**CWF19L1 CWF19-like protein 1 in Homo sapiens (entries 1 to 293 of 587)**

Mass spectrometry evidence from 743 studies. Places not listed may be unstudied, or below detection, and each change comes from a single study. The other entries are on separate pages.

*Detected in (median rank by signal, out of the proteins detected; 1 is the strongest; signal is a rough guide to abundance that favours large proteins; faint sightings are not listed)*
• cervical squamous cell carcinoma cells	rank 810 of 6300 (1 study)
• cultured breast cell line	rank 1100 of 6900 (1 study)
• HFFF-TERT fibroblasts (Homo sapiens with human cytomegalovirus)	rank 1000 of 5800 (1 study)
• RC-K8 cells	rank 1200 of 7800 (1 study)
• TEX cells	rank 1100 of 6800 (1 study)
• Ishikawa cells	rank 1200 of 6800 (1 study)
• trophectoderm-like cells	rank 1400 of 8600 (1 study)
• SNU-C5 cells (Homo sapiens with Escherichia coli)	rank 1500 of 9100 (1 study)
• MEL202 R625G-DEG cells	rank 1400 of 7900 (1 study)
• Flp-In 293 cells	rank 1400 of 7700 (1 study)
• SK-MEL-147 cells	rank 1500 of 8000 (1 study)
• SNU-C5 cells	rank 1500 of 8000 (1 study)
• vertebra bone marrow	rank 1200 of 5400 (1 study)
• MDA-MB-231-LM2 cells	rank 1300 of 5600 (1 study)
• A549 cells (Homo sapiens with Simian adenovirus Y25 with Severe acute respiratory syndrome coronavirus 2)	rank 1400 of 6400 (1 study)
• NALM-6 cells	rank 1600 of 8100 (1 study)
• ES-2 cells	rank 1200 of 4800 (1 study)
• NIH:OVCAR-3 cells	rank 1200 of 4900 (1 study)
• adipose-derived stem cells	rank 1000 of 3100 (1 study)
• OVSAHO cells	rank 1300 of 5000 (1 study)
• MAST109 cells	rank 1700 of 8700 (1 study)
• JeKo-1 cells	rank 1400 of 5500 (1 study)
• naive T cells	rank 1400 of 5400 (1 study)
• LM2 cells	rank 1600 of 7400 (1 study)
• CaOV3 cells	rank 1400 of 5000 (1 study)
• Jurkat cells	rank 1500 of 6500 (15 studies, middle half 1200 to 1700)
• lymphoma cell lines	rank 1800 of 9100 (1 study)
• mammary epithelial and breast cancer cell lines	rank 1300 of 4300 (1 study)
• LS180 cells	rank 2000 of 11000 (1 study)
• T24 cells	rank 1700 of 7700 (2 studies, 1100 to 2300)
• A549-hACE2 cells (Homo sapiens with Severe acute respiratory syndrome coronavirus 2)	rank 1600 of 6700 (1 study)
• A2780 cells	rank 1700 of 7300 (3 studies, 1500 to 2300)
• KBM-7 cells	rank 1700 of 7500 (1 study)
• IGROV1 cells	rank 1400 of 5200 (1 study)
• A549-hACE2 cells	rank 1600 of 6700 (1 study)
• Flp-In T-REx 293 cells	rank 1800 of 8300 (1 study)
• HaCaT cells	rank 1800 of 8400 (3 studies, 1600 to 2600)
• MCF7 and T47D cells	rank 1700 of 7400 (1 study)
• Mast97 cells	rank 1900 of 8700 (1 study)
• 1BR3-hTERT cells	rank 1800 of 7400 (1 study)
• memory T cells	rank 1500 of 5500 (1 study)
• CD34+ hematopoietic stem/progenitor cells	rank 1700 of 7000 (1 study)
• ovarian clear cell carcinoma cells	rank 1600 of 6100 (1 study)
• EA.hy926 cells	rank 1900 of 7900 (2 studies, 1800 to 2000)
• iPSC-derived microglia	rank 1700 of 6700 (2 studies, 1400 to 2000)
• hESC-derived organoids	rank 1800 of 7200 (1 study)
• HAP1 cells	rank 1800 of 7100 (11 studies, middle half 1700 to 2200)
• chronic lymphocytic leukemia cells	rank 1300 of 3800 (3 studies, 890 to 1600)
• OCI-Ly1 cells	rank 1900 of 7900 (1 study)
• KCNR cells	rank 2000 of 8700 (1 study)
• HaCaT cells (Homo sapiens with Human alphaherpesvirus 1)	rank 1700 of 5800 (1 study)
• HMC3 cells	rank 2000 of 8200 (1 study)
• HEK293 Flp-In cells	rank 2100 of 8400 (1 study)
• OCI cells	rank 1200 of 2900 (1 study)
• NCI-H929 cells	rank 2100 of 8500 (1 study)
• T-ALL cells	rank 1600 of 4800 (2 studies, 1400 to 1700)
• NB1 cells	rank 2100 of 8300 (2 studies, 1700 to 2500)
• A549-ACE2 cells	rank 1700 of 5700 (3 studies, 1600 to 3400)
• A549-ACE2 cells (Homo sapiens with Severe acute respiratory syndrome coronavirus 2)	rank 1700 of 5700 (3 studies, 1500 to 3300)
• HFFF-TERT fibroblasts (Homo sapiens with Human betaherpesvirus 5)	rank 1900 of 7000 (2 studies, 1800 to 2000)
• TIG-3 cells	rank 1900 of 6700 (1 study)
• pelvis bone marrow	rank 1700 of 5500 (1 study)
• low-density neutrophils	rank 1300 of 3200 (1 study)
• NCI-H1975 cells	rank 1700 of 5500 (2 studies, 1500 to 1900)
• low-grade serous ovarian cancer cells	rank 1400 of 3400 (1 study)
• CD4+CCR6+ T cells	rank 1600 of 5000 (1 study)
• KM12 cells	rank 1900 of 6700 (1 study)
• MOLT-4 cells	rank 1800 of 5600 (2 studies, 1600 to 1900)
• 293T cells (Homo sapiens with Severe acute respiratory syndrome coronavirus 2)	rank 2100 of 7600 (1 study)
• UM-UC-3 cells	rank 1600 of 4100 (2 studies, 1200 to 1900)
• OPM-2 cells	rank 2200 of 8100 (1 study)
• JJN-3 cells	rank 2200 of 8400 (1 study)
• KM12L4a cells	rank 1800 of 5600 (1 study)
• KMS-34 cells	rank 1700 of 4700 (1 study)
• vertebra	rank 1900 of 5700 (1 study)
• 293T cells	rank 2100 of 7600 (1 study)
• Panc-1 cells	rank 2000 of 6600 (5 studies, 1600 to 3000)
• cancer cell lines	rank 2100 of 6900 (2 studies, 1400 to 2700)
• urothelial cells	rank 2200 of 7500 (1 study)
• BxPC-3 cells	rank 1400 of 3400 (2 studies)
• A431 cells	rank 2200 of 7900 (3 studies, 1300 to 3000)
• Caki-1 cells	rank 1300 of 2800 (2 studies, 1200 to 1500)
• MV4-11 cells	rank 2000 of 6700 (5 studies, 1700 to 2700)
• HL-60 cells	rank 1800 of 5400 (5 studies, 720 to 2400)
• Ramos cells	rank 1900 of 5500 (4 studies, 1400 to 2300)
• testis	rank 1900 of 5700 (1 study)
• KM12SM cells	rank 2100 of 6700 (1 study)
• Expi293F cells	rank 1500 of 3400 (1 study)
• mobilized peripheral blood CD34+ cells	rank 2300 of 8300 (1 study)
• NCI-H292 cells	rank 1900 of 6000 (1 study)
• HCT116 cells	rank 1900 of 5400 (31 studies, middle half 1700 to 2100)
• pluripotent stem cells	rank 1900 of 5600 (1 study)
• MIA PaCa-2 cells	rank 2000 of 6100 (8 studies, middle half 1800 to 2600)
• urothelial cells (Homo sapiens with BK polyomavirus)	rank 2200 of 7500 (1 study)
• Kasumi-1 cells	rank 1700 of 4500 (3 studies, 620 to 2600)
• AsPC-1 cells	rank 1900 of 5300 (2 studies, 1700 to 2100)
• THP-1 macrophages (Homo sapiens with Vaccinia virus)	rank 2200 of 7200 (1 study)
• JHOC-5 cells	rank 2100 of 6900 (2 studies, 1800 to 2500)
• A673 cells	rank 2000 of 5900 (2 studies, 1700 to 2300)
• HK-2 cells (Homo sapiens with Severe acute respiratory syndrome coronavirus 2)	rank 1700 of 4300 (1 study)
• SK-N-BE(2) cells	rank 2100 of 6600 (2 studies)
• SW480 cells	rank 2300 of 7900 (5 studies, 1300 to 3800)
• SK-BR-3 cells	rank 1900 of 5600 (1 study)
• HEK293T cells	rank 2000 of 5600 (38 studies, middle half 1700 to 2300)
• OCI-AML2 cells	rank 1900 of 5200 (2 studies, 1800 to 2000)
• HEK293T cells (Homo sapiens with Severe acute respiratory syndrome coronavirus 2)	rank 1900 of 5200 (1 study)
• SCaBER cells	rank 1900 of 5400 (1 study)
• SW1463 cells	rank 2400 of 8600 (1 study)
• T-REx-293 cells	rank 2200 of 7100 (2 studies, 1800 to 2600)
• dermal microvascular endothelial cells	rank 2100 of 6700 (2 studies, 1300 to 2900)
• HFFF-TERT fibroblasts (Homo sapiens with Vaccinia virus)	rank 2200 of 6900 (2 studies, 1800 to 2600)
• peripheral blood mononuclear cells	rank 2100 of 6100 (4 studies, 1200 to 2900)
• U1 cells (Homo sapiens with Human immunodeficiency virus 1)	rank 2100 of 6400 (1 study)
• NB4 cells	rank 1800 of 4900 (2 studies, 1700 to 2000)
• ERα-CALUX cells	rank 1800 of 4700 (1 study)
• HFFF-TERT fibroblasts	rank 2200 of 6900 (2 studies, 1700 to 2600)
• SIG-M5 cells	rank 2000 of 5800 (1 study)
• RD cells	rank 2300 of 7700 (2 studies, 2300 to 2400)
• U2OS cells	rank 2200 of 6500 (14 studies, middle half 1600 to 2300)
• AML blasts	rank 2000 of 5800 (2 studies, 1700 to 2300)
• RPMI-8226 cells	rank 2100 of 6200 (2 studies, 1800 to 2500)
• OCI-AML5 cells	rank 2100 of 5900 (1 study)
• BT-549 cells	rank 2300 of 7000 (3 studies, 2000 to 3700)
• RS4;11 cells	rank 2100 of 5800 (1 study)
• EOL-1 cells	rank 2100 of 5900 (1 study)
• thymus	rank 1500 of 3100 (1 study)
• U937 cells	rank 2000 of 5400 (6 studies, 1700 to 2400)
• LP-1 cells	rank 2500 of 8100 (1 study)
• renal proximal tubular epithelial cells (Homo sapiens with BK polyomavirus)	rank 2400 of 7500 (1 study)
• myotubes	rank 1900 of 4800 (1 study)
• low-grade serous ovarian carcinoma cell lines	rank 2000 of 5500 (1 study)
• SK-MEL-28 cells	rank 2900 of 11000 (1 study)
• ML-2 cells	rank 2100 of 5800 (1 study)
• PNT1A cells	rank 2000 of 5300 (1 study)
• BLM cells	rank 2400 of 7700 (1 study)
• renal proximal tubular epithelial cells	rank 2400 of 7500 (1 study)
• PSN1 cells	rank 2600 of 8900 (1 study)
• PLB-985 cells	rank 2100 of 5900 (1 study)
• A549 cells (Homo sapiens with Severe acute respiratory syndrome coronavirus 2)	rank 2200 of 6000 (2 studies, 2000 to 2400)
• SD-1 cells	rank 2100 of 5700 (1 study)
• HEK293 cells	rank 2200 of 6100 (43 studies, middle half 1800 to 2600)
• QBI-293 cells	rank 2300 of 7000 (1 study)
• KM12C cells	rank 2300 of 6800 (1 study)
• THP-1 cells (Homo sapiens with Semliki Forest virus)	rank 2000 of 4900 (1 study)
• ME-1 cells	rank 2100 of 5800 (1 study)
• activated CD4+ T cells	rank 1700 of 3400 (1 study)
• GSC456 glioblastoma stem cells	rank 2400 of 7000 (1 study)
• HPAC cells	rank 2200 of 6100 (1 study)
• U251 cells	rank 2300 of 6600 (2 studies, 1800 to 2800)
• HCCLM3 cells	rank 2200 of 5800 (1 study)
• A375R cells	rank 2100 of 5600 (1 study)
• A375 cells	rank 2200 of 6000 (13 studies, middle half 1700 to 2700)
• MM.1S cells	rank 2100 of 5600 (8 studies, middle half 1700 to 2400)
• MOLM-13 cells	rank 2200 of 5800 (3 studies, 2100 to 2400)
• neutrophils	rank 1800 of 3900 (2 studies, 1300 to 2300)
• GP2d cells	rank 2200 of 6200 (1 study)
• iPSC-derived neuronal cells	rank 2500 of 7600 (1 study)
• cancer-associated fibroblasts	rank 2300 of 6700 (2 studies, 2300 to 2400)
• BT-474 cells	rank 2200 of 5800 (4 studies, 1500 to 3000)
• T47D cells	rank 1900 of 4300 (8 studies, middle half 1500 to 2000)
• Burkitt lymphoma tumor	rank 2000 of 4900 (1 study)
• HT-29 cells	rank 2500 of 7500 (5 studies, 1900 to 2700)
• AML cells	rank 2200 of 5800 (4 studies, 910 to 3200)
• A-498 cells	rank 2500 of 7400 (1 study)
• hTERT RPE-1 cells	rank 2400 of 7100 (3 studies, 1600 to 2900)
• neuroblastoma cells	rank 1800 of 3800 (1 study)
• induced regulatory T cells	rank 1700 of 3500 (1 study)
• leukemic stem/progenitor cells	rank 2600 of 7800 (1 study)
• pelvis	rank 2100 of 5400 (1 study)
• peripheral blood leukocytes	rank 1900 of 4100 (1 study)
• SNU-423 cells	rank 2400 of 6600 (1 study)
• COR-L24 cells	rank 2700 of 8500 (1 study)
• A549 cells (Homo sapiens with Influenza A virus)	rank 2700 of 8600 (3 studies, 2600 to 3400)
• ALL-SIL cells	rank 1700 of 3300 (1 study)
• NCI-H1568 cells	rank 2500 of 7200 (1 study)
• KG-1 cells	rank 2300 of 6000 (1 study)
• fibroblasts (Homo sapiens with human cytomegalovirus)	rank 2400 of 6600 (1 study)
• SK-N-BE(2) cells (Homo sapiens with Human alphaherpesvirus 3)	rank 2200 of 5600 (1 study)
• THP-1 cells	rank 2200 of 5500 (14 studies, middle half 1700 to 2800)
• iPSC-derived neural cells	rank 2700 of 8300 (1 study)
• MDA-MB-468 cells	rank 2400 of 6700 (3 studies, 1400 to 3100)
• SH-SY5Y cells	rank 2600 of 7500 (11 studies, middle half 2300 to 3000)
• bone marrow plasma cells	rank 2300 of 5900 (1 study)
• K562 cells	rank 2400 of 6200 (19 studies, middle half 2100 to 2800)
• UT-7 cells	rank 2300 of 5900 (1 study)
• KYSE-270 cells	rank 2700 of 8300 (1 study)
• DKFZ-BT40 cells	rank 2300 of 5600 (1 study)
• HD-MB03 cells	rank 2000 of 4300 (2 studies, 1600 to 2400)
• MCF10A cells	rank 2600 of 7300 (4 studies, 1400 to 3200)
• KG-1a cells	rank 2400 of 6000 (1 study)
• SiHa cells (Homo sapiens with Human papillomavirus type 16)	rank 1900 of 3900 (1 study)
• T cells	rank 2000 of 4200 (6 studies, 1300 to 3000)
• CD3+ T cells	rank 1700 of 3100 (1 study)
• A549 cells	rank 2600 of 6900 (21 studies, middle half 2000 to 3000)
• OVCAR-8 cells	rank 2500 of 6300 (2 studies, 2100 to 2900)
• PC-3 cells	rank 2500 of 6400 (9 studies, middle half 2200 to 3200)
• OVCAR-3 cells	rank 2900 of 8700 (2 studies, 1900 to 3900)
• Huh7 cells (Homo sapiens with MERS coronavirus)	rank 2600 of 6900 (1 study)
• ECRF24 cells	rank 1800 of 3300 (1 study)
• DKFZ-BT66 cells	rank 2400 of 5700 (1 study)
• Calu-3 cells (Homo sapiens with Severe acute respiratory syndrome coronavirus 2)	rank 2700 of 7400 (3 studies, 2600 to 3700)
• OE33 cells	rank 2300 of 5500 (1 study)
• pancreatic cancer cells	rank 2500 of 6300 (3 studies, 2300 to 2600)
• 1321N1 cells	rank 3300 of 11000 (1 study)
• neural progenitor cells	rank 2500 of 6500 (4 studies, 890 to 3100)
• naive pluripotent stem cells	rank 2100 of 4300 (1 study)
• iPS cells	rank 2700 of 7100 (2 studies, 2600 to 2700)
• SW620 cells	rank 2600 of 6700 (4 studies, 2300 to 3100)
• H1299 cells	rank 2800 of 7500 (2 studies, 1900 to 3600)
• AC16 cells (Homo sapiens with Severe acute respiratory syndrome coronavirus 2)	rank 2100 of 4400 (1 study)
• granulosa cells	rank 2200 of 4600 (1 study)
• KARPAS-45 cells	rank 1900 of 3400 (1 study)
• CCRF-CEM cells	rank 1900 of 3600 (1 study)
• skull	rank 2300 of 5100 (1 study)
• Merkel cell carcinoma xenograft tumor (Homo sapiens with Mus musculus)	rank 3300 of 11000 (1 study)
• embryonic stem cells	rank 2900 of 8100 (4 studies, 1400 to 3400)
• MCF-7 cells	rank 2600 of 6400 (21 studies, middle half 1900 to 3100)
• H460 cells	rank 2200 of 4800 (2 studies, 2000 to 2500)
• Caco-2 cells	rank 2400 of 5700 (4 studies, 2200 to 2600)
• aortic endothelial cells	rank 3000 of 8600 (1 study)
• Panc 10.05 cells	rank 2400 of 5500 (1 study)
• DLD-1 cells	rank 2400 of 5600 (6 studies, 1400 to 3200)
• SK-N-BE(2)-C cells	rank 2200 of 4700 (1 study)
• brain endothelial cells	rank 3000 of 8500 (1 study)
• PEER cells	rank 1900 of 3400 (1 study)
• lung adenocarcinoma cells	rank 2800 of 7100 (2 studies, 1800 to 3700)
• neural stem cells	rank 3000 of 8400 (2 studies, 2900 to 3100)
• MM6 cells	rank 2500 of 5900 (1 study)
• cultured cancer cells	rank 3000 of 8300 (1 study)
• iPSC-derived dopaminergic neurons	rank 3100 of 8800 (1 study)
• Caco-2 cells (Homo sapiens with Severe acute respiratory syndrome coronavirus 2)	rank 2300 of 5100 (4 studies, 1800 to 2600)
• HT-1080 cells	rank 3000 of 8200 (3 studies, 2400 to 3100)
• BJ-5ta cells	rank 2700 of 6400 (1 study)
• SKM-1 cells	rank 2600 of 6000 (1 study)
• exocrine pancreas	rank 2500 of 5800 (2 studies, 1500 to 3600)
• LNCaP AI cells	rank 2700 of 6700 (1 study)
• PC-3 and PC-3M cells	rank 1700 of 2600 (1 study)
• mesangial cells	rank 2800 of 6800 (1 study)
• K029A cells	rank 2700 of 6600 (1 study)
• mammary xenograft tumor (Homo sapiens with Mus musculus)	rank 3000 of 8100 (1 study)
• Hep3B2.1-7 cells	rank 2700 of 6600 (1 study)
• medulloblastoma tumor	rank 3100 of 8300 (1 study)
• regulatory T cells	rank 1900 of 3100 (1 study)
• medulloblastoma	rank 2900 of 7700 (2 studies, 2900 to 3000)
• SW48 cells	rank 2000 of 3400 (1 study)
• AGS cells	rank 2700 of 6400 (2 studies, 1900 to 3500)
• RPE1 cells	rank 2400 of 5100 (2 studies, 2300 to 2500)
• Mono-Mac-6 cells	rank 2600 of 6000 (1 study)
• intermediate monocytes	rank 2200 of 4100 (1 study)
• Huh7 cells (Homo sapiens with Severe acute respiratory syndrome coronavirus 2)	rank 2600 of 5900 (2 studies, 2500 to 2700)
• SET-2 cells	rank 2600 of 5900 (1 study)
• HPB-ALL cells	rank 1900 of 3200 (1 study)
• LN-229 cells	rank 1800 of 2900 (1 study)
• D283 Med cells	rank 3300 of 9600 (1 study)
• HMy2.C1R cells	rank 3000 of 7700 (1 study)
• RKO cells	rank 2600 of 5900 (7 studies, 1900 to 3700)
• Capan-2 cells	rank 2400 of 4900 (1 study)
• CD34+ bone marrow cells	rank 2200 of 4100 (1 study)
• MelJuSo cells	rank 2400 of 5000 (2 studies, 2000 to 2800)
• DU145 cells	rank 2700 of 6200 (2 studies, 2600 to 2800)
• AC16 cells	rank 2800 of 6500 (2 studies, 2600 to 2900)
• Huh7 cells	rank 2900 of 7400 (9 studies, middle half 2600 to 3000)
• MOLT-16 cells	rank 2000 of 3400 (1 study)
• Hs 578T cells	rank 2600 of 5600 (2 studies, 1600 to 3500)
• glioma stem cells	rank 3200 of 8500 (2 studies, 2900 to 3500)
• SUM159PT cells	rank 2600 of 5600 (5 studies, 1400 to 3100)
• spleen	rank 2000 of 3200 (1 study)
• AMO-1 cells	rank 2500 of 5300 (1 study)
• urothelial tumoroids	rank 2200 of 3800 (1 study)
• HUVEC	rank 3000 of 7500 (4 studies, 2500 to 3800)
• MO3.13 cells	rank 2000 of 3100 (1 study)
• HPAF-II cells	rank 2500 of 4900 (1 study)
• tumor	rank 2800 of 6200 (1 study)
• A1847 cells	rank 2300 of 4400 (1 study)
• SNU-387 cells	rank 2800 of 6300 (2 studies, 2200 to 3400)
• Huh7 xenograft tumor (Homo sapiens with Mus musculus)	rank 2300 of 4400 (1 study)
• H1792 cells	rank 1900 of 2900 (1 study)
• LOUCY cells	rank 2100 of 3600 (1 study)
• A549 cells (Homo sapiens with Influenza B virus)	rank 2600 of 5300 (1 study)
• OECM-1 cells	rank 2900 of 6700 (1 study)
• 143B cells	rank 2400 of 4500 (1 study)
• CD8+ T cell clones	rank 1900 of 2800 (1 study)
• A431/CCKBR cells	rank 2100 of 3500 (1 study)
• HepG2 cells	rank 3100 of 7400 (14 studies, middle half 2700 to 3300)
• HSB-2 cells	rank 2100 of 3300 (1 study)
• Ewing sarcoma cells	rank 3100 of 7300 (1 study)
• SK-N-SH cells (Homo sapiens with Severe acute respiratory syndrome coronavirus 2)	rank 2400 of 4600 (1 study)
• hematopoietic stem cells	rank 2100 of 3500 (1 study)
• peripheral blood leukemia cells	rank 2700 of 5600 (3 studies, 2500 to 2800)
• NCI-H660 cells	rank 3500 of 9500 (1 study)
• bladder cancer cell lines	rank 2500 of 4900 (1 study)
• prostate cancer organoids	rank 3100 of 7100 (1 study)
• pancreatic stellate cells	rank 2400 of 4200 (1 study)